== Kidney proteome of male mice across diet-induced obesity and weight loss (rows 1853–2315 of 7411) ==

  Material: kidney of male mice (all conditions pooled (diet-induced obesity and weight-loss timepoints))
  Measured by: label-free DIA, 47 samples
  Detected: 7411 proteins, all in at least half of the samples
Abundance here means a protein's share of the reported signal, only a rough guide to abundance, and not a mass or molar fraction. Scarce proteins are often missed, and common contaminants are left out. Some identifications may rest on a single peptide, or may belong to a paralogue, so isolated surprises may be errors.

rank	symbol	abundance (ppm)
1853	Sephs1	57
1854	Wfs1	57
1855	Acsf2	57
1856	Pygb	57
1857	Alg5	57
1858	Lama3	57
1859	Itih1	57
1860	Cops7a	57
1861	Fkbp5	57
1862	Tbcb	57
1863	Mrpl14	56
1864	Slco1a1	56
1865	Tars1	56
1866	Cul1	56
1867	Mrpl58	56
1868	Ilf2	56
1869	Btd	56
1870	Pdcd10	56
1871	Ufd1	56
1872	Eif4g2	56
1873	Myh14	56
1874	H2bc26/H2bu2	56
1875	Mtg1	56
1876	Mpi	56
1877	Tnpo1	56
1878	Srprb	56
1879	Mup2	56
1880	Plk1	56
1881	Bola1	56
1882	Tmco1	56
1883	Ambp	56
1884	Nubpl	56
1885	Ighg2b	55
1886	Bckdk	55
1887	Atpaf1	55
1888	S100a13	55
1889	Supv3l1	55
1890	Uqcrh	55
1891	Timm29	55
1892	Fggy	55
1893	Ddi2	55
1894	Cox15	55
1895	Ntn4	55
1896	Tgfbi	55
1897	Hdhd5	55
1898	Mcu	55
1899	Epcam	55
1900	F11r	55
1901	Mesd	55
1902	Pabpn1	55
1903	Apoh	55
1904	Prss56	55
1905	Fasn	55
1906	Dpysl3	54
1907	Fhl2	54
1908	Bcl2l13	54
1909	Spryd4	54
1910	Cd2ap	54
1911	Necap2	54
1912	Mta2	54
1913	Eif4g1	54
1914	Ca4	54
1915	Mix23	54
1916	P01878	54
1917	Dcps	54
1918	Cavin2	54
1919	Coq3	54
1920	Micos10	54
1921	Mpv17	54
1922	Dpm1	54
1923	Ppm1b	54
1924	Mrps5	54
1925	Mrps15	54
1926	Slc25a22	54
1927	Chil3	54
1928	Xpo7	54
1929	Gcn1	54
1930	Gpr143	54
1931	Ano6	54
1932	Ufc1	54
1933	Vps4b	53
1934	Maip1	53
1935	Gfus	53
1936	Hmgb3	53
1937	Hmgn2	53
1938	Fubp1	53
1939	Acmsd	53
1940	Npc2	53
1941	Numa1	53
1942	Nsdhl	53
1943	P06330	53
1944	Zwint	53
1945	Mtor	53
1946	Sf3b1	53
1947	Snrnp200	53
1948	Htra2	53
1949	Rcc1	53
1950	Anp32b	53
1951	Plpp3	53
1952	Snrpd1	53
1953	Srrt	53
1954	Slc25a51	53
1955	Mrps25	53
1956	Dguok	53
1957	Gns	53
1958	Dpys	52
1959	Gna11	52
1960	Tmem11	52
1961	Hras	52
1962	Slc22a5	52
1963	Ptma	52
1964	Rad23a	52
1965	Abcc3	52
1966	Pcmt1	52
1967	Slc25a17	52
1968	Mrps22	52
1969	Clcnkb	52
1970	Cyb5r1	52
1971	Uap1	52
1972	Ap3d1	52
1973	Cd99	52
1974	Strap	52
1975	Fkbp15	52
1976	Tspan9	52
1977	Cpsf7	52
1978	Nucks1	52
1979	Gspt1	52
1980	Dnajc11	52
1981	Dhcr24	52
1982	Nop56	52
1983	Cdc37	52
1984	Slc25a35	51
1985	Slc29a1	51
1986	Aldh1a7	51
1987	Ccar2	51
1988	Pgrmc2	51
1989	Pdap1	51
1990	Ace2	51
1991	Pak1	51
1992	Uba2	51
1993	Isca2	51
1994	Nudt5	51
1995	Camk2d	51
1996	Top2b	51
1997	Hacd2	51
1998	Anp32e	51
1999	Safb	51
2000	Emc7	51
2001	Mrpl45	51
2002	Nktr	50
2003	Nudt8	50
2004	Atl3	50
2005	Fhl3	50
2006	Ankfy1	50
2007	Mcee	50
2008	Tmem65	50
2009	Dpyd	50
2010	Snx12	50
2011	Pfkp	50
2012	Gnpnat1	50
2013	Pip4k2c	50
2014	Gcat	50
2015	Rnaseh2a	50
2016	Prpf38b	50
2017	Rprd1b	50
2018	Rmnd1	50
2019	Gnb1	50
2020	Wdr43	50
2021	Iba57	50
2022	Cd9	50
2023	Acin1	50
2024	Surf1	50
2025	Mrps16	50
2026	Pak2	49
2027	Hnrnpul1	49
2028	Pfkl	49
2029	Gaa	49
2030	Pyroxd2	49
2031	Dnase1	49
2032	Cyp2d26	49
2033	Dera	49
2034	Ccdc51	49
2035	Baiap2	49
2036	Cutc	49
2037	Nop58	49
2038	Samd9l	49
2039	Tjp1	49
2040	Hgs	49
2041	Rbbp7	49
2042	Setd3	49
2043	Eif4b	49
2044	Mien1	49
2045	Smpd2	49
2046	Mrps30	49
2047	Tmem135	49
2048	Krr1	49
2049	Ppp1r8	49
2050	Abi1	48
2051	Sdc4	48
2052	Myo18a	48
2053	Hspa4l	48
2054	Slc8a1	48
2055	Sec23ip	48
2056	Atxn10	48
2057	Igfbp7	48
2058	Gart	48
2059	Ndufaf1	48
2060	Clpb	48
2061	Mrpl15	48
2062	Scfd1	48
2063	Sbds	48
2064	Snx17	48
2065	Dync1i2	48
2066	Rbm47	48
2067	Stx12	48
2068	Zmpste24	48
2069	Tsfm	48
2070	Mogs	48
2071	Abhd16a	48
2072	Eif2s2	48
2073	Tmem258	48
2074	Pfas	48
2075	Manba	48
2076	Clptm1	48
2077	G3bp2	48
2078	Man2b1	48
2079	Osbpl8	48
2080	Fabp5	48
2081	Crkl	48
2082	Nedd4	48
2083	Ykt6	48
2084	Gfm2	47
2085	Snx4	47
2086	Fam50a	47
2087	Pgk2	47
2088	Eps15l1	47
2089	Pnpt1	47
2090	Cpt1b	47
2091	Capn7	47
2092	Ctps2	47
2093	Chmp3	47
2094	Sarnp	47
2095	Maob	47
2096	Oxa1l	47
2097	Dnajc12	47
2098	Stat1	47
2099	Map2k2	47
2100	Mvp	47
2101	Tmem176b	47
2102	Rras	47
2103	Arl6ip5	47
2104	Ecsit	47
2105	Slc33a1	47
2106	Micos13	47
2107	Cmc1	47
2108	Snrpf	47
2109	Ca15	47
2110	Ubxn1	47
2111	Nedd8	46
2112	Mfn2	46
2113	Gpc4	46
2114	Gfpt1	46
2115	Cask	46
2116	Pin1	46
2117	Eef2kmt	46
2118	Slc44a2	46
2119	Cmas	46
2120	Rbm39	46
2121	Pef1	46
2122	Itm2b	46
2123	Emc4	46
2124	Rufy1	46
2125	Grb2	46
2126	Tcn2	46
2127	Endog	46
2128	Akr1c13	46
2129	Ilf3	46
2130	Llgl2	46
2131	Plp2	46
2132	Syne1	46
2133	Tubal3	45
2134	Fbp2	45
2135	Srp68	45
2136	Clcn5	45
2137	Galnt11	45
2138	Mrpl47	45
2139	Ssbp1	45
2140	Mrpl22	45
2141	Sfxn2	45
2142	C1qbp	45
2143	Klhdc7a	45
2144	Hspa12a	45
2145	Ca5b	45
2146	Sec16a	45
2147	Dars2	45
2148	Stard5	45
2149	Hacl1	45
2150	Sugt1	45
2151	Fdxr	45
2152	Txndc12	45
2153	Impdh2	45
2154	Tbc1d13	45
2155	Casr	45
2156	Cacybp	45
2157	Fbn1	45
2158	Map2k1	45
2159	Prkaca	45
2160	Pctp	45
2161	Ctss	45
2162	Epb41l2	45
2163	Mgst1	45
2164	Myo5b	45
2165	Fhit	45
2166	Smarcc1	45
2167	Prcp	45
2168	Vnn1	45
2169	Flot1	45
2170	Septin2	44
2171	Sirt3	44
2172	Gusb	44
2173	Puf60	44
2174	Fcgrt	44
2175	Sypl1	44
2176	Cast	44
2177	Nudt7	44
2178	Rraga	44
2179	Man1b1	44
2180	Rwdd1	44
2181	Kcnj16	44
2182	Ilvbl	44
2183	Atg3	44
2184	Pgpep1	44
2185	Mtatp8	44
2186	Faf2	44
2187	Eefsec	44
2188	Mrps35	44
2189	Gpt2	44
2190	Mrpl4	44
2191	Acot11	44
2192	Rab9a	44
2193	Taf1	44
2194	Dnajc19	44
2195	Dbnl	44
2196	Pxn	44
2197	Eif5	44
2198	Itga3	44
2199	Ppp1r21	44
2200	Ptprk	44
2201	Ptk2b	44
2202	Gmfb	44
2203	Mrpl23	44
2204	Spag9	43
2205	Acbd5	43
2206	Nagk	43
2207	Ndrg3	43
2208	Tango2	43
2209	Psme3	43
2210	Cyp7b1	43
2211	Nt5e	43
2212	Timp3	43
2213	Metap2	43
2214	Nptn	43
2215	Rdh10	43
2216	Kif21a	43
2217	Prpsap2	43
2218	Iyd	43
2219	Tbrg4	43
2220	Fbxo22	43
2221	Map2k4	43
2222	Csde1	43
2223	Mrpl49	43
2224	Arhgef16	43
2225	Eif2d	43
2226	Mrps33	43
2227	Rab8a	43
2228	Spcs1	43
2229	Timm10	43
2230	Mrps17	43
2231	Anxa1	43
2232	Lgals3	43
2233	Mybbp1a	43
2234	Dysf	43
2235	Urod	43
2236	Stx3	43
2237	Pfdn1	43
2238	Luc7l2	43
2239	L3hypdh	43
2240	Plxnb1	43
2241	Dag1	43
2242	Dhodh	43
2243	Ppp1r12a	42
2244	Retn	42
2245	Lrrc47	42
2246	Farp1	42
2247	Pitpnb	42
2248	Cept1	42
2249	Inpp5f	42
2250	Trappc5	42
2251	Mrpl10	42
2252	Prps2	42
2253	Mcur1	42
2254	Capn1	42
2255	Cul3	42
2256	Cr1l	42
2257	Cpne1	42
2258	Trappc4	42
2259	Gabarapl1	42
2260	Plac8	42
2261	Cers2	42
2262	Tmlhe	42
2263	Mcts1	42
2264	Vmp1	42
2265	Mrps14	42
2266	Srp54	42
2267	Trim32	42
2268	Uchl5	42
2269	Eif3m	42
2270	Rab17	42
2271	Ppm1a	42
2272	Vta1	42
2273	Prpsap1	42
2274	Ccdc186	42
2275	Osbpl9	42
2276	Lclat1	42
2277	Plekha7	42
2278	Hs1bp3	42
2279	Dek	42
2280	Nae1	42
2281	Acbd3	42
2282	Psmd8	42
2283	Dnajb11	42
2284	Rnaset2a/Rnaset2b	42
2285	Tbc1d10a	42
2286	Mup3	42
2287	Pi4ka	42
2288	Stxbp3	42
2289	Plxnb2	42
2290	Nat2	42
2291	Gfer	42
2292	Emc9	42
2293	Usp9x	42
2294	Nat8f5	42
2295	Ppm1h	42
2296	Rbp1	41
2297	Rragc	41
2298	Ndufaf7	41
2299	Ccdc22	41
2300	Shpk	41
2301	Mthfs	41
2302	Dhx29	41
2303	Trim33	41
2304	Osbp	41
2305	Smap1	41
2306	Commd2	41
2307	Fgf1	41
2308	Abhd17b	41
2309	Cldn2	41
2310	Lsm6	41
2311	Tial1	41
2312	Gstt4	41
2313	Mydgf	41
2314	Myadm	41
2315	Ivns1abp	41